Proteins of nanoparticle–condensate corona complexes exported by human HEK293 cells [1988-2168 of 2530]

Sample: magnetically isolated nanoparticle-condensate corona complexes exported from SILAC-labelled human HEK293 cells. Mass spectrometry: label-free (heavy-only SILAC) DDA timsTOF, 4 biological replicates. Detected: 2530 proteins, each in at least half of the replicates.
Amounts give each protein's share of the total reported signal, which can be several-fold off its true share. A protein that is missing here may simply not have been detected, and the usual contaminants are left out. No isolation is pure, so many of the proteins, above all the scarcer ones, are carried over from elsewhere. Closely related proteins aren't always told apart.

Gene	Protein id	Protein name	Abundance (ppm)	Found in
HDHD5	Q9BXW7	Haloacid dehalogenase-like hydrolase domain-containing 5	27	4/4
TMEM209	Q96SK2	Transmembrane protein 209	27	4/4
GGH	Q92820	Gamma-glutamyl hydrolase	27	4/4
HSPB1	P04792	Heat shock protein beta-1	27	4/4
GOSR1	O95249	Golgi SNAP receptor complex member 1	27	4/4
SUPT6H	Q7KZ85	Transcription elongation factor SPT6	27	4/4
HSPBP1	Q9NZL4	Hsp70-binding protein 1	27	4/4
FUCA1	P04066	Tissue alpha-L-fucosidase	27	4/4
ZCCHC3	Q9NUD5	Zinc finger CCHC domain-containing protein 3	27	4/4
CORO1B	Q9BR76	Coronin-1B	27	4/4
AATF	Q9NY61	Protein AATF	27	4/4
COPS2	P61201	COP9 signalosome complex subunit 2	27	4/4
PES1	O00541	Pescadillo homolog	26	4/4
MRPL16	Q9NX20	Large ribosomal subunit protein uL16m	26	4/4
VPS51	Q9UID3	Vacuolar protein sorting-associated protein 51 homolog	26	4/4
SLIT2	O94813	Slit homolog 2 protein	26	4/4
APLP2	Q06481	Amyloid beta precursor like protein 2	26	4/4
TAF2	Q6P1X5	Transcription initiation factor TFIID subunit 2	26	4/4
FDPS	P14324	Farnesyl pyrophosphate synthase	26	4/4
SPTLC2	O15270	Serine palmitoyltransferase 2	26	4/4
LIN7C/LIN7A	Q9NUP9	Protein lin-7 homolog C	26	4/4
MRPL1	Q9BYD6	Large ribosomal subunit protein uL1m	26	4/4
MRPL9	Q9BYD2	Large ribosomal subunit protein bL9m	26	4/4
GTF3C3	Q9Y5Q9	General transcription factor 3C polypeptide 3	26	4/4
STX10	O60499	Syntaxin-10	26	4/4
IWS1	Q96ST2	Protein IWS1 homolog	26	4/4
CAV1	Q03135	Caveolin-1	26	4/4
KNOP1	Q1ED39	Lysine-rich nucleolar protein 1	26	4/4
UBE2S	Q16763	Ubiquitin-conjugating enzyme E2 S	26	4/4
MAN2B1	O00754	Lysosomal alpha-mannosidase	26	4/4
DDX20	Q9UHI6	Probable ATP-dependent RNA helicase DDX20	26	4/4
APOBEC3B	Q9UH17	DNA dC->dU-editing enzyme APOBEC-3B	26	4/4
IPO4	Q8TEX9	Importin-4	26	4/4
CDK13	Q14004	Cyclin-dependent kinase 13	26	3/4
SSB	P05455	Lupus La protein	26	4/4
SNX9	Q9Y5X1	Sorting nexin-9	26	4/4
FKBP3	Q00688	Peptidyl-prolyl cis-trans isomerase FKBP3	26	4/4
MYO1E	Q12965	Unconventional myosin-Ie	25	4/4
IVD	P26440	Isovaleryl-CoA dehydrogenase, mitochondrial	25	4/4
LPCAT3	Q6P1A2	Lysophospholipid acyltransferase 5	25	4/4
ARCN1	P48444	Coatomer subunit delta	25	4/4
LCLAT1	Q6UWP7	Lysocardiolipin acyltransferase 1	25	4/4
CLASP1	Q7Z460	CLIP-associating protein 1	25	4/4
PIP4K2A	P48426	Phosphatidylinositol 5-phosphate 4-kinase type-2 alpha	25	4/4
EPS15	P42566	Epidermal growth factor receptor substrate 15	25	4/4
MPHOSPH10	O00566	U3 small nucleolar ribonucleoprotein protein MPP10	25	4/4
PDCD2L	Q9BRP1	Programmed cell death protein 2-like	25	4/4
GYS1	P13807	Glycogen [starch] synthase, muscle	25	4/4
ABCC1	P33527	Multidrug resistance-associated protein 1	25	4/4
MSH3	P20585	DNA mismatch repair protein Msh3	25	4/4
RPF2	Q9H7B2	Ribosome production factor 2 homolog	25	4/4
SYNE2	Q8WXH0	Nesprin-2	25	4/4
MALT1	Q9UDY8	Mucosa-associated lymphoid tissue lymphoma translocation protein 1	25	4/4
NT5DC2	Q9H857	5'-nucleotidase domain-containing protein 2	25	4/4
TDRKH	Q9Y2W6	Tudor and KH domain-containing protein	25	4/4
SNIP1	Q8TAD8	Smad nuclear-interacting protein 1	25	4/4
RBFOX2	O43251	RNA binding protein fox-1 homolog 2	25	4/4
ATP6V1C1	P21283	V-type proton ATPase subunit C 1	25	4/4
DOCK7	Q96N67	Dedicator of cytokinesis protein 7	25	4/4
CCAR1	Q8IX12	Cell division cycle and apoptosis regulator protein 1	25	4/4
POLRMT	O00411	DNA-directed RNA polymerase, mitochondrial	25	4/4
LYAR	Q9NX58	Cell growth-regulating nucleolar protein	25	4/4
RIPK1	Q13546	Receptor-interacting serine/threonine-protein kinase 1	25	4/4
DHX36	Q9H2U1	ATP-dependent DNA/RNA helicase DHX36	25	4/4
RPRD2	Q5VT52	Regulation of nuclear pre-mRNA domain-containing protein 2	25	4/4
DBNL	Q9UJU6	Drebrin-like protein	25	4/4
PAFAH1B3	Q15102	Platelet-activating factor acetylhydrolase IB subunit alpha1	25	4/4
TWF1	Q12792	Twinfilin-1	24	4/4
HPRT1	P00492	Hypoxanthine-guanine phosphoribosyltransferase	24	4/4
EPHA2	P29317	Ephrin type-A receptor 2	24	4/4
EPB41	P11171	Protein 4.1	24	4/4
POLR2A	P24928	DNA-directed RNA polymerase II subunit RPB1	24	4/4
GOLM1	Q8NBJ4	Golgi membrane protein 1	24	4/4
PIK3C3	Q8NEB9	Phosphatidylinositol 3-kinase catalytic subunit type 3	24	4/4
PSEN2	A0A7I2V3Y8	Presenilin	24	4/4
NPM3	O75607	Nucleoplasmin-3	24	4/4
ZC3H13	Q5T200	Zinc finger CCCH domain-containing protein 13	24	4/4
DUSP11	A0ABB0MV54	RNA/RNP complex-1-interacting phosphatase	24	4/4
MRPL27	Q9P0M9	Large ribosomal subunit protein bL27m	24	4/4
RSF1	Q96T23	Remodeling and spacing factor 1	24	4/4
CYP20A1	Q6UW02	Cytochrome P450 20A1	24	4/4
SEL1L	Q9UBV2	Protein sel-1 homolog 1	24	4/4
CC2D1A	Q6P1N0	Coiled-coil and C2 domain-containing protein 1A	24	4/4
MTG1	Q9BT17	Mitochondrial ribosome-associated GTPase 1	24	4/4
SCO2	O43819	Protein SCO2 homolog, mitochondrial	24	4/4
EFHD1	Q9BUP0	EF-hand domain-containing protein D1	24	4/4
ARL6IP5	O75915	PRA1 family protein 3	24	4/4
SNX4	O95219	Sorting nexin-4	24	4/4
GOLPH3	Q9H4A6	Golgi phosphoprotein 3	24	3/4
ACSF2	Q96CM8	Medium-chain acyl-CoA ligase ACSF2, mitochondrial	24	4/4
ACBD3	Q9H3P7	Golgi resident protein GCP60	24	4/4
LRRC40	Q9H9A6	Leucine-rich repeat-containing protein 40	24	4/4
RNMT	O43148	mRNA cap guanine-N(7) methyltransferase	24	4/4
TPD52L2	O43399	Tumor protein D54	24	4/4
MYCBP	Q99417	c-Myc-binding protein	23	4/4
PEX3	P56589	Peroxisomal biogenesis factor 3	23	4/4
TXNDC12	O95881	Thioredoxin domain-containing protein 12	23	4/4
MOB1A/MOB1B	Q9H8S9	MOB kinase activator 1A	23	4/4
USP39	Q53GS9	Ubiquitin carboxyl-terminal hydrolase 39	23	4/4
PPP5C	P53041	Serine/threonine-protein phosphatase 5	23	4/4
EHD1	Q9H4M9	EH domain-containing protein 1	23	4/4
CROT	Q9UKG9	Peroxisomal carnitine O-octanoyltransferase	23	4/4
PSMD10	O75832	26S proteasome non-ATPase regulatory subunit 10	23	4/4
KIFBP	Q96EK5	KIF-binding protein	23	4/4
PACSIN3	Q9UKS6	Protein kinase C and casein kinase substrate in neurons protein 3	23	3/4
PLS1	Q14651	Plastin-1	23	4/4
GLDC	P23378	Glycine dehydrogenase (decarboxylating), mitochondrial	23	4/4
EIF2B2	P49770	Translation initiation factor eIF2B subunit beta	23	4/4
GATAD2B	Q8WXI9	Transcriptional repressor p66-beta	23	4/4
THEM6	Q8WUY1	Protein THEM6	23	4/4
KIF20A	O95235	Kinesin-like protein KIF20A	23	4/4
WIPF2	Q8TF74	WAS/WASL-interacting protein family member 2	23	4/4
SLC25A21	Q9BQT8	Mitochondrial 2-oxodicarboxylate carrier	23	4/4
PIGK	Q92643	GPI-anchor transamidase	23	4/4
FAM76B	Q5HYJ3	Protein FAM76B	23	4/4
MRPS2	Q9Y399	Small ribosomal subunit protein uS2m	23	4/4
WDR3	Q9UNX4	WD repeat-containing protein 3	23	4/4
MFN1	Q8IWA4	Mitofusin-1	23	4/4
TMEM11	P17152	Transmembrane protein 11, mitochondrial	23	4/4
GUSB	P08236	Beta-glucuronidase	23	4/4
REXO4	Q9GZR2	RNA exonuclease 4	23	4/4
CHD2	O14647	Chromodomain-helicase-DNA-binding protein 2	23	4/4
PRKAG1	P54619	5'-AMP-activated protein kinase subunit gamma-1	23	4/4
TMEM214	Q6NUQ4	Transmembrane protein 214	23	4/4
PLSCR1	O15162	Phospholipid scramblase 1	23	4/4
NOP53	Q9NZM5	Ribosome biogenesis protein NOP53	23	4/4
DNTTIP2	Q5QJE6	Deoxynucleotidyltransferase terminal-interacting protein 2	23	4/4
MRPL41	Q8IXM3	Large ribosomal subunit protein mL41	23	4/4
PRPSAP2	O60256	Phosphoribosyl pyrophosphate synthase-associated protein 2	23	4/4
PSMD7	P51665	26S proteasome non-ATPase regulatory subunit 7	23	4/4
BCAT2	O15382	Branched-chain-amino-acid aminotransferase, mitochondrial	23	4/4
PHF3	Q92576	PHD finger protein 3	22	4/4
MYO18A	Q92614	Unconventional myosin-XVIIIa	22	4/4
PCNT	O95613	Pericentrin	22	4/4
LARP4B	Q92615	La-related protein 4B	22	4/4
ANKRD28	O15084	Serine/threonine-protein phosphatase 6 regulatory ankyrin repeat subunit A	22	4/4
ZRANB2	O95218	Zinc finger Ran-binding domain-containing protein 2	22	4/4
NDUFA2	O43678	NADH dehydrogenase [ubiquinone] 1 alpha subcomplex subunit 2	22	4/4
EMG1	Q92979	Ribosomal RNA small subunit methyltransferase NEP1	22	4/4
NAA15	Q9BXJ9	N-alpha-acetyltransferase 15, NatA auxiliary subunit	22	4/4
DNAJB12	Q9NXW2	DnaJ homolog subfamily B member 12	22	4/4
PRXL2A	Q9BRX8	Peroxiredoxin-like 2A	22	4/4
LIPG	Q9Y5X9	Endothelial lipase	22	4/4
CUL1	Q13616	Cullin-1	22	4/4
CORO1C	Q9ULV4	Coronin-1C	22	4/4
EEA1	Q15075	Early endosome antigen 1	22	4/4
PBRM1	Q86U86	Protein polybromo-1	22	4/4
NENF	Q9UMX5	Neudesin	22	4/4
P4HA1	P13674	Prolyl 4-hydroxylase subunit alpha-1	22	4/4
DHX16	O60231	Pre-mRNA-splicing factor ATP-dependent RNA helicase DHX16	22	4/4
ATP6AP1	Q15904	V-type proton ATPase subunit S1	22	4/4
PUM1	Q14671	Pumilio homolog 1	22	4/4
COQ8A	Q8NI60	Atypical kinase COQ8A, mitochondrial	22	4/4
PEG10	Q86TG7	Retrotransposon-derived protein PEG10	22	4/4
ANAPC7	Q9UJX3	Anaphase-promoting complex subunit 7	22	4/4
ELMO2	Q96JJ3	Engulfment and cell motility protein 2	22	4/4
NFXL1	Q6ZNB6	NF-X1-type zinc finger protein NFXL1	22	4/4
CRKL	P46109	Crk-like protein	22	4/4
CLCC1	Q96S66	Chloride channel CLIC-like protein 1	21	4/4
BMS1	Q14692	Ribosome biogenesis protein BMS1 homolog	21	4/4
DHTKD1	Q96HY7	2-oxoadipate dehydrogenase complex component E1	21	4/4
CTCF	P49711	Transcriptional repressor CTCF	21	4/4
ELAVL2	Q12926	ELAV-like protein 2	21	3/4
STX3	Q13277	Syntaxin-3	21	4/4
AIP	O00170	AH receptor-interacting protein	21	4/4
MARS2	Q96GW9	Methionine--tRNA ligase, mitochondrial	21	4/4
ABHD12	Q8N2K0	Lysophosphatidylserine lipase ABHD12	21	4/4
CELF1	Q92879	CUGBP Elav-like family member 1	21	4/4
GRPEL1	Q9HAV7	GrpE protein homolog 1, mitochondrial	21	4/4
RAB12	Q6IQ22	Ras-related protein Rab-12	21	4/4
TRRAP	Q9Y4A5	Transformation/transcription domain-associated protein	21	4/4
VPS4B	O75351	Vacuolar protein sorting-associated protein 4B	21	4/4
PRKAR2A	P13861	cAMP-dependent protein kinase type II-alpha regulatory subunit	21	3/4
FUCA2	Q9BTY2	Plasma alpha-L-fucosidase	21	4/4
MEAK7	Q6P9B6	MTOR-associated protein MEAK7	21	3/4
SLC35F2	Q8IXU6	Solute carrier family 35 member F2	21	4/4
ACP1	P24666	Low molecular weight phosphotyrosine protein phosphatase	21	4/4
NUP153	P49790	Nuclear pore complex protein Nup153	21	4/4
VAC14	Q08AM6	Protein VAC14 homolog	21	4/4
ACOT9	Q9Y305	Acyl-coenzyme A thioesterase 9, mitochondrial	21	4/4
AKAP12	Q02952	A-kinase anchor protein 12	21	4/4